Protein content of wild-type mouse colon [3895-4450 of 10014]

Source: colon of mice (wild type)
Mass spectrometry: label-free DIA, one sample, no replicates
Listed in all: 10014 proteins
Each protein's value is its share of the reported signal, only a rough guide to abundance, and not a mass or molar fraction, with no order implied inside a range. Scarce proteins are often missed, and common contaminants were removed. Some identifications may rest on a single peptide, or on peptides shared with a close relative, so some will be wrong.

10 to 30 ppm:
A4gnt
Aaas
Aamdc
Aatf
Abhd13
Acad11
Acot2
Acot8
Acsl1
Aggf1
Ago1
Alg11
Amdhd2
Ank1
Ap3b2
Ap3s2
Apbb1
Apobec3
Appl2
Araf
Arf2
Arhgef17
Arhgef2
Arpc1a
Asf1b
Ash2l
Atf2
Atf7
Atg10
Atp4a
Atp6v0a2
Atp9a
Auh
Aurkb
Babam1
Bag2
Bank1
Bcap29
Bckdk
Bin1
Bin3
Bnip1
Bola1
Bola2
Borcs5
C19orf12
C19orf25
C1orf52
C1qb
C4b
C4orf54
Cadm3
Camp
Capn13
Capn9
Carmil1
Cav2
Cbl
Ccdc43
Ccdc6
Ccdc86
Ccdc93
Ccnb1
Ccnh
Ccr1
Ccs
Cdhr2
Cdk7
Cenpv
Cep55
Cfd
Chmp5
Chtop
Cip2a
Cisd3
Clca1
Clca4a
Clec2d
Clec3b
Clic6
Clptm1l
Clybl
Cmc2
Cmtr1
Cobll1
Coq5
Coq6
Cox16
Cpsf4
Crebbp
Cryzl1
Csnk1g2
Ctcf
Cttnbp2nl
Cux1
Cwf19l1
Cyba
Cyp2b10
Dars2
Dbh
Dcaf13
Dck
Dda1
Ddc
Ddx3y
Dgka
Dhodh
Dicer1
Dnaaf5
Dnaja4
Dnajb12
Dnajb5
Dnajc19
Dnph1
Dock5
Dohh
Dpep1
Dtd2
Dusp11
Ecsit
Efemp2
Efnb1
Eif4enif1
Elmo1
Elovl1
Elp4
Eng
Eno3
Epb41
Ephb2
Epm2aip1
Epn2
Epn3
Esf1
Exoc1
Exoc3
Exoc8
Exosc10
Exosc2
Exosc8
Fads1
Fah
Fam20b
Fam234b
Fam50a
Fam91a1
Faxc
Fbxl22
Fbxo28
Fcer1g
Fdx2
Fetub
Fhdc1
Fhl2
Filip1l
Flrt3
Fmnl1
Fn3krp
Foxk1
Fuca2
Fyttd1
Gaa
Galt
Gatad2b
Gbe1
Gcc2
Gcdh
Gcsh
Gdap1
Gga2
Ggps1
Glipr2
Gna14
Gnl1
Gnl2
Golga7
Golim4
Gorasp1
Gpaa1
Gpat3
Gpx8
Grcc10
Gtf2e2
Gtpbp8
Gys2
H2-DMa
Hacd2
Helb
Hells
Heph
Herc4
Hgs
Higd1a
Hmga1
Hnmt
Hras
Hs1bp3
Hspb8
Htatip2
Htatsf1
Htt
Ifngr1
Igfbp6
Igfbp7
Il1rap
Ilvbl
Imp4
Inmt
Inpp4a
Inpp5j
Ints10
Ints11
Ints2
Ints7
Ints8
Ints9
Ipo8
Irf2bp1
Isg20
Isoc2a
Itih5
Itpkc
Iyd
Jak1
Jak3
Kcp
Khdrbs3
Kiaa2013
Kin
Klhdc2
Kng1
Kri1
Kyat3
Lamtor5
Las1l
Lhpp
Lmcd1
Lmf2
Lpcat1
Lpcat2
Lpgat1
Lrp4
Lrrc1
Lrrc57
Lsg1
Lsm1
Lsp1
Lyz1
Man1a2
Man1b1
Map4k5
Mapk8
Marcksl1
Mark3
Mars2
Mavs
Mcat
Mcee
Med14
Med16
Med20
Mff
Mfn2
Mfsd6
Mgat3
Mipep
Morc3
Mospd2
Mphosph8
Mpo
Mrc2
Mrfap1
Mrpl27
Mrpl32
Mrpl44
Mrpl48
Mrpl52
Mrpl9
Mrps10
Mrrf
Mrtfb
mt-Nd2
Mta1
Mtfp1
Mtmr1
Mtmr9
Mtnd1
Mvk
Mycbp2
Myl11
Naa30
Naa35
Nabp2
Nadk
Nadk2
Naprt
Ncam2
Ncdn
Nck2
Ndufaf3
Ndufaf5
Ndufv3
Nedd4l
Nfyc
Ngly1
Nipal1
Nme3
Noc3l
Noc4l
Npl
Nr2c1
Nrbp1
Nrf1
Nudcd2
Nudcd3
Nudt16l1
Nufip2
Nup43
Oga
Oplah
Osmr
Ovca2
Paf1
Pak4
Pald1
Palm
Pank3
Parn
Paxbp1
Pc
Pcolce
Pcsk7
Pdcd2
Pdcl
Pde3a
Pde4a
Pdk1
Pdk2
Pdpk1
Pelo
Pex11a
Pfkfb2
Pfn2
Pgghg
Pi4kb
Pigk
Pigu
Pik3cg
Pik3r4
Pip4k2b
Pkp3
Pkp4
Plbd1
Plcd1
Plch1
Pld4
Plekha2
Plekhh2
Plod1
Plxnb1
Poglut1
Pold1
Polr1d
Polr2i
Pom121
Ppan
Ppfibp1
Ppfibp2
Ppil2
Ppil3
Ppil4
Ppp4r2
Pqbp1
Prim2
Prorsd1
Prr14
Prxl2a
Psd4
Ptpn1
Ptprc
Pum1
Pyy
Rab2b
Rab33b
Rab34
Rabgef1
Rad23a
Rap2a
Rbm22
Rbm26
Rbm27
Rbm28
Rbms1
Reep4
Rep15
Rhof
Rhot1
Ric8b
Rida
Rif1
Ripk1
Rnase4
RO60
Rpgrip1l
Rpp40
Rps6ka4
Rragd
Rrp15
Rrp1b
Rrp9
Rtf1
Rtn4ip1
Rufy3
Saal1
Sbno1
Sbno2
Scamp5
Scnm1
Sdcbp2
Sdf2
Sdhaf2
Sec63
Selenos
Sema4b
Sepsecs
Septin10
Septin5
Serac1
Serpina6
Serpinf1
Sgf29
Shc1
Shfl
Sigirr
Ska3
Skt
Slc12a9
Slc25a17
Slc25a23
Slc26a2
Slc31a1
Slc35e1
Slc35f5
Slc38a2
Slc39a11
Slc6a13
Slc8a1
Sltm
Smad1
Smap2
Smarca2
Smarca4
Smpd4
Snap29
Snip1
Snrpb2
Snx17
Sorl1
Sowahb
Sp1
Sparcl1
Spast
Spata20
Spats2l
Specc1
Spon2
Sqle
Srek1
Ssna1
Stard4
Stat6
Stk26
Stk3
Stx6
Stxbp6
Sult1c2
Surf1
Surf6
Tac1
Tacc3
Tada1
Tamm41
Tax1bp1
Tbc1d17
Tbc1d23
Tbc1d25
Tbc1d5
Tbcd
Tbl1x
Tex10
Tfip11
Tgfb2
Thbs3
Timm22
Timm29
Tkfc
Tle1
Tlr8
Tmem160
Tmem176b
Tmem205
Tmem258
Tmem97
Tmod1
Tmprss13
Tnpo2
Tns3
Toe1
Tom1l1
Tonsl
Tor1b
Tox3
Tpmt
Trappc2
Trip13
Trip6
Trmt61a
Tsc22d1
Ttc39a
Tubb3
Tubb4a
Tut1
Ube2q1
Ube2v2
Ube4a
Ubr5
Ubr7
Uckl1
Usf1
Usp8
Utp18
Utp6
Vamp2
Vipas39
Vma22
Vps33b
Vsig10
Vtn
Wac
Washc1
Washc2
Wdr11
Wdr12
Wdr44
Wiz
Zbtb8os
Zc3hc1
Zdhhc5
Zfand1
Zfp36l2
Zmat2
Zmiz1
Znf462
Znf598
Znfx1
Zranb2